**FBLN1 (Fibulin-1), Salmo salar**

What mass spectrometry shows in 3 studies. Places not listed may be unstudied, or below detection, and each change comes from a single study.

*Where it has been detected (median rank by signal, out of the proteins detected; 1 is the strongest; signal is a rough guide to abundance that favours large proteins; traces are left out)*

* blood plasma: rank 140 of 370 (1 study)
* blood serum: rank 160 of 440 (1 study)
* medulla oblongata: rank 4400 of 9100 (1 study)
* pituitary gland: rank 4600 of 9400 (1 study)
* optic tectum: rank 6000 of 9400 (1 study)